## Bos taurus TFRC, Transferrin receptor protein 1 [E1BIG6]

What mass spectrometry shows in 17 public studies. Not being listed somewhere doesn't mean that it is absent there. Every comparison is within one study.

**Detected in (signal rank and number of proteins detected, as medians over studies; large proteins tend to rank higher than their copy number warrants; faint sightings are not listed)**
• peripheral blood lymphocytes — no. 200 of 1900 (1 study)
• MDBK cells (Bos taurus with Caprine alphaherpesvirus 1) — no. 400 of 3100 (1 study)
• MDBK cells — no. 410 of 3100 (1 study)
• blastocyst — no. 480 of 2200 (2 studies, 440 to 520)
• corpus luteum — no. 600 of 1700 (1 study)
• granulosa cells — no. 940 of 4100 (1 study)
• rumen epithelium — no. 940 of 3000 (1 study)
• arcuate nucleus — no. 1300 of 4300 (1 study)
• myoblasts — no. 1400 of 4800 (1 study)
• kidney — no. 1600 of 5200 (1 study)
• testis — no. 1700 of 4400 (1 study)
• cumulus cells — no. 1500 of 2100 (1 study)

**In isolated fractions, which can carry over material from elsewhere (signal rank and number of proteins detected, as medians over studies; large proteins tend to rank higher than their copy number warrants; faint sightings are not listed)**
• BL20 cells, extracellular vesicles (Bos taurus with Theileria annulata) — no. 8 of 810 (1 study)
• blood serum, filter-retained particles — no. 48 of 1100 (1 study)
• heart, mitochondria — no. 690 of 3500 (1 study)
• rod outer segments, membranes — no. 770 of 2900 (1 study)

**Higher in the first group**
• pools of 4 in vivo-developed embryos from Holstein donor cows; blastocyst vs 8-12 cell stage: 6.3-fold (n=4)
• peripheral blood lymphocytes of cows whose calves had bovine neonatal pancytopenia (immune deviant phenotype); pokeweed mitogen (48 h) vs unstimulated, in BNP immune deviant cows: 2.5-fold (n=2)

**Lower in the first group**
• corpus luteum of German Fleckvieh dairy cows; estrous cycle day 8-12 vs day 5-7: 11-fold (n=8)